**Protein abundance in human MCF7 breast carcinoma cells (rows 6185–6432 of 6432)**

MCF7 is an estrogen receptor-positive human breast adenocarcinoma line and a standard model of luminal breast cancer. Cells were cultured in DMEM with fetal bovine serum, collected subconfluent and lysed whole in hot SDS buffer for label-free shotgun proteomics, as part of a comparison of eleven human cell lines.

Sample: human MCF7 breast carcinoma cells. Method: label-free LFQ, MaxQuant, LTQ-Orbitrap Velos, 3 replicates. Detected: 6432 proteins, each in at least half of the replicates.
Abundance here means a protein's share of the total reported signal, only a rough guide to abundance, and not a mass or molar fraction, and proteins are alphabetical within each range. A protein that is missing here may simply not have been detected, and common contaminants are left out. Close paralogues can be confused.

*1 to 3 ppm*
{"gene_name": "ADARB1", "description": "Double-stranded RNA-specific editase 1"}
{"gene_name": "ADCY6", "description": "Adenylate cyclase type 6"}
{"gene_name": "ADD2", "description": "Beta-adducin"}
{"gene_name": "AGPAT2", "description": "1-acyl-sn-glycerol-3-phosphate acyltransferase beta"}
{"gene_name": "AKAP5", "description": "A-kinase anchor protein 5"}
{"gene_name": "AKT3", "description": "RAC-gamma serine/threonine-protein kinase"}
{"gene_name": "ALG13", "description": "UDP-N-acetylglucosamine transferase subunit ALG13"}
{"gene_name": "AMACR", "description": "Alpha-methylacyl-CoA racemase"}
{"gene_name": "AP4S1", "description": "AP-4 complex subunit sigma-1"}
{"gene_name": "APBB1", "description": "Amyloid beta precursor protein binding family B member 1"}
{"gene_name": "APBB2", "description": "Amyloid beta precursor protein binding family B member 2"}
{"gene_name": "APOL2", "description": "Apolipoprotein L2"}
{"gene_name": "ARHGAP21", "description": "Rho GTPase-activating protein 21"}
{"gene_name": "ARHGAP32", "description": "Rho GTPase-activating protein 32"}
{"gene_name": "ARHGEF10L", "description": "Rho guanine nucleotide exchange factor 10-like protein"}
{"gene_name": "ASPM", "description": "Abnormal spindle-like microcephaly-associated protein"}
{"gene_name": "ATG4C", "description": "Cysteine protease ATG4C"}
{"gene_name": "ATP5IF1", "description": "ATPase inhibitor, mitochondrial"}
{"gene_name": "B4DJJ3", "description": "cDNA FLJ52307"}
{"gene_name": "BCLAF3", "description": "BCLAF1 and THRAP3 family member 3"}
{"gene_name": "BICC1", "description": "Protein bicaudal C homolog 1"}
{"gene_name": "BIN3", "description": "Bridging integrator 3"}
{"gene_name": "BLOC1S2", "description": "Biogenesis of lysosome-related organelles complex 1 subunit 2"}
{"gene_name": "BLTP3B", "description": "Bridge-like lipid transfer protein family member 3B"}
{"gene_name": "BTD", "description": "Biotinidase"}
{"gene_name": "BTN2A1", "description": "Butyrophilin subfamily 2 member A1"}
{"gene_name": "BUB1", "description": "Mitotic checkpoint serine/threonine-protein kinase BUB1"}
{"gene_name": "C9JQM5", "description": ""}
{"gene_name": "CAMK2B", "description": "Calcium/calmodulin-dependent protein kinase type II subunit beta"}
{"gene_name": "CAMLG", "description": "Guided entry of tail-anchored proteins factor CAMLG"}
{"gene_name": "CBLB", "description": "E3 ubiquitin-protein ligase CBL-B"}
{"gene_name": "CBX2", "description": "Chromobox protein homolog 2"}
{"gene_name": "CCDC138", "description": "Coiled-coil domain-containing protein 138"}
{"gene_name": "CCDC91", "description": "Coiled-coil domain-containing protein 91"}
{"gene_name": "CCNL2", "description": "Cyclin-L2"}
{"gene_name": "CD320", "description": "CD320 antigen"}
{"gene_name": "CDKN1B", "description": "Cyclin-dependent kinase inhibitor 1B"}
{"gene_name": "CENPO", "description": "Centromere protein O"}
{"gene_name": "CHCHD1", "description": "Small ribosomal subunit protein mS37"}
{"gene_name": "CHSY1", "description": "Chondroitin sulfate synthase 1"}
{"gene_name": "CLCN6", "description": "H(+)/Cl(-) exchange transporter 6"}
{"gene_name": "CNOT6L", "description": "CCR4-NOT transcription complex subunit 6-like"}
{"gene_name": "CPA4", "description": "Carboxypeptidase A4"}
{"gene_name": "CSAD", "description": "Cysteine sulfinic acid decarboxylase"}
{"gene_name": "CSPP1", "description": "Centrosome and spindle pole-associated protein 1"}
{"gene_name": "DAB2", "description": "Disabled homolog 2"}
{"gene_name": "DCBLD2", "description": "Discoidin, CUB and LCCL domain-containing protein 2"}
{"gene_name": "DENND1A", "description": "DENN domain-containing protein 1A"}
{"gene_name": "DENND3", "description": "DENN domain-containing protein 3"}
{"gene_name": "DGKH", "description": "Diacylglycerol kinase eta"}
{"gene_name": "DIP2C", "description": "Disco-interacting protein 2 homolog C"}
{"gene_name": "DLG5", "description": "Disks large homolog 5"}
{"gene_name": "DNAJC25", "description": "DnaJ homolog subfamily C member 25"}
{"gene_name": "DNAJC30", "description": "DnaJ homolog subfamily C member 30, mitochondrial"}
{"gene_name": "DYM", "description": "Dymeclin"}
{"gene_name": "EBF3", "description": "Transcription factor COE3"}
{"gene_name": "ELP5", "description": "Elongator complex protein 5"}
{"gene_name": "ENDOG", "description": "Endonuclease G, mitochondrial"}
{"gene_name": "ENPEP", "description": "Glutamyl aminopeptidase"}
{"gene_name": "ENPP4", "description": "Bis(5'-adenosyl)-triphosphatase ENPP4"}
{"gene_name": "ENPP5", "description": "Ectonucleotide pyrophosphatase/phosphodiesterase family member 5"}
{"gene_name": "ERN1", "description": "Serine/threonine-protein kinase/endoribonuclease IRE1"}
{"gene_name": "FBXO4", "description": "F-box only protein 4"}
{"gene_name": "FCHSD1", "description": "F-BAR and double SH3 domains protein 1"}
{"gene_name": "FEM1B", "description": "Protein fem-1 homolog B"}
{"gene_name": "FER", "description": "Tyrosine-protein kinase Fer"}
{"gene_name": "FGFR1OP2", "description": "FGFR1 oncogene partner 2"}
{"gene_name": "FHIP2B", "description": "FHF complex subunit HOOK-interacting protein 2B"}
{"gene_name": "FKBPL", "description": "FK506-binding protein-like"}
{"gene_name": "FOLR1", "description": "Folate receptor alpha"}
{"gene_name": "GALNT11", "description": "Polypeptide N-acetylgalactosaminyltransferase 11"}
{"gene_name": "GCHFR", "description": "GTP cyclohydrolase 1 feedback regulatory protein"}
{"gene_name": "GCNT3", "description": "Beta-1,3-galactosyl-O-glycosyl-glycoprotein beta-1,6-N-acetylglucosaminyltransferase 3"}
{"gene_name": "GHDC", "description": "GH3 domain-containing protein"}
{"gene_name": "GINM1", "description": "Glycoprotein integral membrane protein 1"}
{"gene_name": "GPAT3", "description": "Glycerol-3-phosphate acyltransferase 3"}
{"gene_name": "GPC1", "description": "Glypican-1"}
{"gene_name": "GPX2", "description": "Glutathione peroxidase 2"}
{"gene_name": "GRTP1", "description": "Growth hormone-regulated TBC protein 1"}
{"gene_name": "GTPBP2", "description": "GTP-binding protein 2"}
{"gene_name": "GTPBP8", "description": "GTP-binding protein 8"}
{"gene_name": "HERC5", "description": "E3 ISG15--protein ligase HERC5"}
{"gene_name": "HERPUD1", "description": "Homocysteine-responsive endoplasmic reticulum-resident ubiquitin-like domain member 1 protein"}
{"gene_name": "HSD11B2", "description": "11-beta-hydroxysteroid dehydrogenase type 2"}
{"gene_name": "IFT70A/IFT70B", "description": "Intraflagellar transport protein 70A"}
{"gene_name": "IGFBP2", "description": "Insulin-like growth factor-binding protein 2"}
{"gene_name": "INPP5F", "description": "Phosphatidylinositide phosphatase SAC2"}
{"gene_name": "ITGA1", "description": "Integrin alpha-1"}
{"gene_name": "ITPRIP", "description": "Inositol 1,4,5-trisphosphate receptor-interacting protein"}
{"gene_name": "JARID2", "description": "Protein Jumonji"}
{"gene_name": "KCMF1", "description": "E3 ubiquitin-protein ligase KCMF1"}
{"gene_name": "KDM4B", "description": "Lysine-specific demethylase 4B"}
{"gene_name": "KIAA0930", "description": "Uncharacterized protein KIAA0930"}
{"gene_name": "KIAA1191", "description": "Putative monooxygenase p33MONOX"}
{"gene_name": "KIF13A", "description": "Kinesin-like protein KIF13A"}
{"gene_name": "KIF5C", "description": "Kinesin heavy chain isoform 5C"}
{"gene_name": "KNSTRN", "description": "Small kinetochore-associated protein"}
{"gene_name": "LDB1", "description": "LIM domain-binding protein 1"}
{"gene_name": "LRRC14", "description": "Leucine-rich repeat-containing protein 14"}
{"gene_name": "LYRM4", "description": "LYR motif-containing protein 4"}
{"gene_name": "LZTR1", "description": "Leucine-zipper-like transcriptional regulator 1"}
{"gene_name": "MAN2B2", "description": "Epididymis-specific alpha-mannosidase"}
{"gene_name": "MAP3K1", "description": "Mitogen-activated protein kinase kinase kinase 1"}
{"gene_name": "MAPK12", "description": "Mitogen-activated protein kinase 12"}
{"gene_name": "MARF1", "description": "Meiosis regulator and mRNA stability factor 1"}
{"gene_name": "MAST3", "description": "Microtubule-associated serine/threonine-protein kinase 3"}
{"gene_name": "MAU2", "description": "MAU2 chromatid cohesion factor homolog"}
{"gene_name": "MB", "description": "cDNA FLJ55163, highly similar to Myoglobin"}
{"gene_name": "MED13", "description": "Mediator of RNA polymerase II transcription subunit 13"}
{"gene_name": "MED25", "description": "Mediator of RNA polymerase II transcription subunit 25"}
{"gene_name": "MRPL52", "description": "Large ribosomal subunit protein mL52"}
{"gene_name": "MTFR1L", "description": "Mitochondrial fission regulator 1-like"}
{"gene_name": "MTHFR", "description": "Methylenetetrahydrofolate reductase (NADPH)"}
{"gene_name": "MTNAP1", "description": "Mitochondrial nucleoid-associated protein 1"}
{"gene_name": "N4BP2", "description": "NEDD4-binding protein 2"}
{"gene_name": "NAPB", "description": "Beta-soluble NSF attachment protein"}
{"gene_name": "NEIL2", "description": "Endonuclease 8-like 2"}
{"gene_name": "NEK1", "description": "Serine/threonine-protein kinase Nek1"}
{"gene_name": "NET1", "description": "Neuroepithelial cell-transforming gene 1 protein"}
{"gene_name": "NHLRC3", "description": "NHL repeat-containing protein 3"}
{"gene_name": "NKIRAS2", "description": "NF-kappa-B inhibitor-interacting Ras-like protein 2"}
{"gene_name": "NMT2", "description": "Glycylpeptide N-tetradecanoyltransferase 2"}
{"gene_name": "NR2C2", "description": "Nuclear receptor subfamily 2 group C member 2"}
{"gene_name": "NSD1", "description": "Histone-lysine N-methyltransferase, H3 lysine-36 specific"}
{"gene_name": "NSL1", "description": "Kinetochore-associated protein NSL1 homolog"}
{"gene_name": "NUDT18", "description": "8-oxo-dGDP phosphatase NUDT18"}
{"gene_name": "NUDT6", "description": "Nucleoside diphosphate-linked moiety X motif 6"}
{"gene_name": "PAK1", "description": "Serine/threonine-protein kinase PAK 1"}
{"gene_name": "PCGF5", "description": "Polycomb group RING finger protein 5"}
{"gene_name": "PEX10", "description": "Peroxisome biogenesis factor 10"}
{"gene_name": "PLPP1", "description": "Phospholipid phosphatase 1"}
{"gene_name": "PPP3CB", "description": "Serine/threonine-protein phosphatase 2B catalytic subunit beta isoform"}
{"gene_name": "PRADC1", "description": "Protease-associated domain-containing protein 1"}
{"gene_name": "PRKAA2", "description": "5'-AMP-activated protein kinase catalytic subunit alpha-2"}
{"gene_name": "PROCR", "description": "Endothelial protein C receptor"}
{"gene_name": "PRR11", "description": "Proline-rich protein 11"}
{"gene_name": "PSD4", "description": "PH and SEC7 domain-containing protein 4"}
{"gene_name": "PTBP2", "description": "Polypyrimidine tract-binding protein 2"}
{"gene_name": "PTDSS2", "description": "Phosphatidylserine synthase 2"}
{"gene_name": "PTPRG", "description": "Receptor-type tyrosine-protein phosphatase gamma"}
{"gene_name": "PYGM", "description": "Glycogen phosphorylase, muscle form"}
{"gene_name": "RAD54L2", "description": "Helicase ARIP4"}
{"gene_name": "RAPGEF2", "description": "Rap guanine nucleotide exchange factor 2"}
{"gene_name": "RAVER2", "description": "Ribonucleoprotein PTB-binding 2"}
{"gene_name": "RBCK1", "description": "RanBP-type and C3HC4-type zinc finger-containing protein 1"}
{"gene_name": "RCCD1", "description": "RCC1 domain-containing protein 1"}
{"gene_name": "RDH10", "description": "Retinol dehydrogenase 10"}
{"gene_name": "REST", "description": "RE1-silencing transcription factor"}
{"gene_name": "RHOF", "description": "Rho-related GTP-binding protein RhoF"}
{"gene_name": "ROGDI", "description": "Protein rogdi homolog"}
{"gene_name": "SAMD1", "description": "Sterile alpha motif domain-containing protein 1"}
{"gene_name": "SCD5", "description": "Stearoyl-CoA desaturase 5"}
{"gene_name": "SCRN2", "description": "Secernin-2"}
{"gene_name": "SDHD", "description": "Succinate dehydrogenase [ubiquinone] cytochrome b small subunit, mitochondrial"}
{"gene_name": "SECISBP2", "description": "Selenocysteine insertion sequence-binding protein 2"}
{"gene_name": "SELENOM", "description": "Selenoprotein M"}
{"gene_name": "SERPINB5", "description": "Serpin B5"}
{"gene_name": "SESTD1", "description": "SEC14 domain and spectrin repeat-containing protein 1"}
{"gene_name": "SETD1B", "description": "Histone-lysine N-methyltransferase SETD1B"}
{"gene_name": "SH3BGRL2", "description": "SH3 domain-binding glutamic acid-rich-like protein 2"}
{"gene_name": "SIX6", "description": "Homeobox protein SIX6"}
{"gene_name": "SKA2", "description": "Spindle and kinetochore-associated protein 2"}
{"gene_name": "SLC23A2", "description": "Solute carrier family 23 member 2"}
{"gene_name": "SLC35B1", "description": "Solute carrier family 35 member B1"}
{"gene_name": "SLC38A5", "description": "Sodium-coupled neutral amino acid transporter 5"}
{"gene_name": "SLC39A6", "description": "Zinc transporter ZIP6"}
{"gene_name": "SNX13", "description": "Sorting nexin-13"}
{"gene_name": "SNX33", "description": "Sorting nexin-33"}
{"gene_name": "STARD3", "description": "StAR-related lipid transfer protein 3"}
{"gene_name": "STEAP4", "description": "Metalloreductase STEAP4"}
{"gene_name": "STK11", "description": "Serine/threonine-protein kinase STK11"}
{"gene_name": "SYTL4", "description": "Synaptotagmin-like protein 4"}
{"gene_name": "TAB3", "description": "TGF-beta-activated kinase 1 and MAP3K7-binding protein 3"}
{"gene_name": "TADA1", "description": "Transcriptional adapter 1"}
{"gene_name": "TAPBPL", "description": "Tapasin-related protein"}
{"gene_name": "TATDN3", "description": "Deoxyribonuclease TATDN3"}
{"gene_name": "TBC1D8B", "description": "TBC1 domain family member 8B"}
{"gene_name": "TCF12", "description": "Transcription factor 12"}
{"gene_name": "TEP1", "description": "Telomerase protein component 1"}
{"gene_name": "TEPSIN", "description": "AP-4 complex accessory subunit Tepsin"}
{"gene_name": "TGFB1I1", "description": "Transforming growth factor beta-1-induced transcript 1 protein"}
{"gene_name": "TGFBR1", "description": "TGF-beta receptor type-1"}
{"gene_name": "TLCD4", "description": "TLC domain-containing protein 4"}
{"gene_name": "TLK2", "description": "Serine/threonine-protein kinase tousled-like 2"}
{"gene_name": "TMEM222", "description": "Transmembrane protein 222"}
{"gene_name": "TMEM50B", "description": "Transmembrane protein 50B"}
{"gene_name": "TMEM62", "description": "Transmembrane protein 62"}
{"gene_name": "TMPPE", "description": "Transmembrane protein with metallophosphoesterase domain"}
{"gene_name": "TMT1A", "description": "Thiol S-methyltransferase TMT1A"}
{"gene_name": "TMUB1", "description": "Transmembrane and ubiquitin-like domain-containing protein 1"}
{"gene_name": "TNS1", "description": "Tensin-1"}
{"gene_name": "TRIM36", "description": "E3 ubiquitin-protein ligase TRIM36"}
{"gene_name": "TRIM47", "description": "E3 ubiquitin-protein ligase TRIM47"}
{"gene_name": "TRIM5", "description": "Tripartite motif-containing protein 5"}
{"gene_name": "TSPAN14", "description": "Tetraspanin-14"}
{"gene_name": "TSPYL2", "description": "Testis-specific Y-encoded-like protein 2"}
{"gene_name": "TTC28", "description": "Tetratricopeptide repeat protein 28"}
{"gene_name": "TWSG1", "description": "Twisted gastrulation protein homolog 1"}
{"gene_name": "UBTD1", "description": "Ubiquitin domain-containing protein 1"}
{"gene_name": "UNC119", "description": "Protein unc-119 homolog A"}
{"gene_name": "UQCC6", "description": "Ubiquinol-cytochrome c reductase complex assembly factor 6"}
{"gene_name": "USP42", "description": "Ubiquitin carboxyl-terminal hydrolase 42"}
{"gene_name": "VPS37A", "description": "Vacuolar protein sorting-associated protein 37A"}
{"gene_name": "WASF1", "description": "Actin-binding protein WASF1"}
{"gene_name": "WDR20", "description": "WD repeat-containing protein 20"}
{"gene_name": "WDR76", "description": "WD repeat-containing protein 76"}
{"gene_name": "WHR1", "description": "Winged helix repair factor 1"}
{"gene_name": "WRAP73", "description": "WD repeat-containing protein WRAP73"}
{"gene_name": "YEATS2", "description": "YEATS domain-containing protein 2"}
{"gene_name": "YPEL5", "description": "Protein yippee-like 5"}
{"gene_name": "ZBTB43", "description": "Zinc finger and BTB domain-containing protein 43"}
{"gene_name": "ZFYVE19", "description": "Abscission/NoCut checkpoint regulator"}
{"gene_name": "ZRSR2", "description": "U2 small nuclear ribonucleoprotein auxiliary factor 35 kDa subunit-related protein 2"}

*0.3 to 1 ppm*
{"gene_name": "BNIP3", "name": "BCL2/adenovirus E1B 19 kDa protein-interacting protein 3"}
{"gene_name": "C4BPA", "name": "C4b-binding protein alpha chain"}
{"gene_name": "CMTM3", "name": "CKLF-like MARVEL transmembrane domain-containing protein 3"}
{"gene_name": "DTL", "name": "Denticleless protein homolog"}
{"gene_name": "GDA", "name": "Guanine deaminase"}
{"gene_name": "GPAM", "name": "Glycerol-3-phosphate acyltransferase 1, mitochondrial"}
{"gene_name": "HABP4", "name": "Intracellular hyaluronan-binding protein 4"}
{"gene_name": "IRF6", "name": "Interferon regulatory factor 6"}
{"gene_name": "KIFC3", "name": "Kinesin-like protein KIFC3"}
{"gene_name": "KLHL18", "name": "Kelch-like protein 18"}
{"gene_name": "LRRC58", "name": "Leucine-rich repeat-containing protein 58"}
{"gene_name": "MAP2K6", "name": "Dual specificity mitogen-activated protein kinase kinase 6"}
{"gene_name": "MAP4K2", "name": "Mitogen-activated protein kinase kinase kinase kinase 2"}
{"gene_name": "MFAP3/MFAP3L", "name": "Microfibril-associated glycoprotein 3"}
{"gene_name": "MMAA", "name": "Methylmalonic aciduria type A protein, mitochondrial"}
{"gene_name": "MMACHC", "name": "Cyanocobalamin reductase / alkylcobalamin dealkylase"}
{"gene_name": "MTFR2", "name": "Mitochondrial fission regulator 2"}
{"gene_name": "MYPN", "name": "Myopalladin"}
{"gene_name": "NFKBIE", "name": "NF-kappa-B inhibitor epsilon"}
{"gene_name": "OBSL1", "name": "Obscurin-like protein 1"}
{"gene_name": "OSGEPL1", "name": "tRNA N6-adenosine threonylcarbamoyltransferase, mitochondrial"}
{"gene_name": "PAGR1", "name": "PAXIP1-associated glutamate-rich protein 1"}
{"gene_name": "PIP4P2", "name": "Type 2 phosphatidylinositol 4,5-bisphosphate 4-phosphatase"}
{"gene_name": "PLAAT3", "name": "Phospholipase A and acyltransferase 3"}
{"gene_name": "PLPP3", "name": "Phospholipid phosphatase 3"}
{"gene_name": "POLE4", "name": "DNA polymerase epsilon subunit 4"}
{"gene_name": "PTPN3", "name": "Tyrosine-protein phosphatase non-receptor type 3"}
{"gene_name": "SHFL", "name": "Shiftless antiviral inhibitor of ribosomal frameshifting protein"}
{"gene_name": "SLC43A1", "name": "Large neutral amino acids transporter small subunit 3"}
{"gene_name": "SLC44A4", "name": "Choline transporter-like protein 4"}
{"gene_name": "SOX9/SOX10", "name": "Transcription factor SOX-9"}
{"gene_name": "STON2", "name": "Stonin-2"}
{"gene_name": "TFAP2A", "name": "Transcription factor AP-2-alpha"}
{"gene_name": "WDR13", "name": "WD repeat-containing protein 13"}

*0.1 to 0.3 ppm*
{"symbol": "RFX5", "protein_name": "DNA-binding protein RFX5"}